## Fkbp8 – Peptidyl-prolyl cis-trans isomerase FKBP8, Rattus norvegicus

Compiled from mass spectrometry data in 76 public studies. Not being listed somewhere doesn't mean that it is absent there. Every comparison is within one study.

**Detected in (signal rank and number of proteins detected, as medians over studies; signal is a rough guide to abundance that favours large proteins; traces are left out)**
lateral septum: rank 1000 of 3800 (1 study)
NR8383 cells: rank 1300 of 6000 (1 study)
cerebellar white matter: rank 1200 of 4900 (1 study)
spinal cord: rank 1300 of 5500 (4 studies, 240 to 3400)
cerebellum molecular layer: rank 1300 of 5100 (1 study)
heart left ventricle: rank 1100 of 3300 (2 studies, 960 to 1200)
liver: rank 1100 of 3300 (13 studies, middle half 1000 to 1300)
trigeminal ganglion: rank 1300 of 4800 (1 study)
INS-1 cells: rank 1400 of 5000 (1 study)
Sertoli cells: rank 1300 of 4400 (1 study)
kidney tubules: rank 1500 of 5900 (1 study)
spermatocytes: rank 1300 of 4300 (1 study)
bone marrow mesenchymal stromal cells: rank 1800 of 7300 (1 study)
cultured neuronal cells: rank 1700 of 6300 (1 study)
atrial cardiomyocytes: rank 1400 of 4400 (1 study)
INS-1 832/13 cells: rank 1200 of 3200 (1 study)
hippocampus: rank 1500 of 4600 (8 studies, middle half 1400 to 1900)
PC12 cells: rank 1300 of 3600 (1 study)
R28 cells: rank 1500 of 4200 (1 study)
medial amygdala: rank 1600 of 4500 (1 study)
cardiomyocytes: rank 1500 of 4000 (3 studies, 740 to 1800)
heart ventricle: rank 1100 of 2100 (1 study)
oligodendrocyte precursor cells: rank 1500 of 3400 (1 study)
spermatids: rank 1700 of 4200 (1 study)
neocortex: rank 1500 of 3300 (1 study)
lung: rank 1900 of 5100 (3 studies, 1400 to 2700)
INS-1E cells: rank 2100 of 6300 (2 studies, 1500 to 2700)
brain: rank 1500 of 3300 (8 studies, middle half 1200 to 1600)
right atrium: rank 2000 of 5700 (1 study)
nucleus accumbens: rank 2200 of 5900 (2 studies, 1800 to 2500)
left ventricle: rank 2100 of 5400 (1 study)
frontal cortex: rank 2200 of 5800 (2 studies, 1700 to 2700)
glomerulus: rank 2300 of 6200 (1 study)
thymus: rank 1800 of 3800 (1 study)
left atrium: rank 2300 of 5600 (1 study)
kidney: rank 2300 of 5100 (5 studies, 1600 to 3500)
spleen: rank 1600 of 2600 (1 study)
medial prefrontal cortex: rank 2200 of 4500 (1 study)
right ventricle: rank 2400 of 5300 (1 study)
primitive heart tube: rank 2800 of 7100 (1 study)
heart: rank 2400 of 4500 (6 studies, 1400 to 3700)
testis: rank 1900 of 2900 (3 studies, 1800 to 2800)
prostate: rank 2200 of 3900 (1 study)
neurointermediate lobe of pituitary: rank 3200 of 7400 (2 studies, 2400 to 4000)
submandibular gland: rank 2600 of 4700 (1 study)
cortical neurons: rank 2800 of 4700 (1 study)
astrocytes: rank 2500 of 3700 (1 study)
heart primordium: rank 3600 of 7200 (1 study)

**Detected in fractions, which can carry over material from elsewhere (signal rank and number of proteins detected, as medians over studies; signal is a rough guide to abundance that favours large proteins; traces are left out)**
L6 myoblasts, membranes: rank 350 of 6200 (1 study)
liver, microsomes: rank 720 of 5400 (1 study)
INS-1E cells, membranes: rank 1300 of 9300 (1 study)
INS-1E cells, nucleus: rank 2300 of 9300 (1 study)

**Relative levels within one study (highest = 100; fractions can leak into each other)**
liver 100, brain 56, kidney 38, spleen 35, down to lung 24
kidney 100, testis 72, lung 68, skeletal muscle 42
fractions of INS-1E cells: membranes 100, nucleus 56, whole 38, cytoplasm 2

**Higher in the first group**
bile acid diet (1% w/w, 10 days) vs control diet [colonic epithelial cells isolated from male Wistar Munich rats]: 1.3x (n=5)

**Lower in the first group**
thapsigargin 200 nM (16 h) vs untreated [rat INS-1E insulinoma cells]: 2.1x (n=2)
thapsigargin 200 nM (24 h) vs untreated [rat INS-1E insulinoma cells]: 2.8x (n=2)
7-day myotubes vs undifferentiated myoblasts [membrane-enriched fraction of rat L6 myoblast cell line differentiated into myotubes]: 1.4x (n=3)

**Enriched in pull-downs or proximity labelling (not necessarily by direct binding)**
PDE3A1-mCherry pull-down vs mCherry alone [RFP-Trap pull-downs from neonatal rat ventricular myocytes]: 2.4x (n=3)

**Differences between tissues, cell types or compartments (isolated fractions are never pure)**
cytoplasm vs total lysate [Rattus norvegicus INS-1E cells]: 26x lower (n=3)
membrane fraction vs total lysate [Rattus norvegicus INS-1E cells]: 2x higher (n=3)
kidney vs liver [Rattus norvegicus]: 2.4x lower (n=3)
lung vs kidney [Rattus norvegicus]: 1.5x lower (n=4)
leg muscle vs kidney [Rattus norvegicus]: 1.9x lower (n=4)
testis vs liver, both fresh frozen [Rattus norvegicus]: 2.5x lower (n=4)
testis vs liver [Rattus norvegicus]: 2.5x lower (n=3)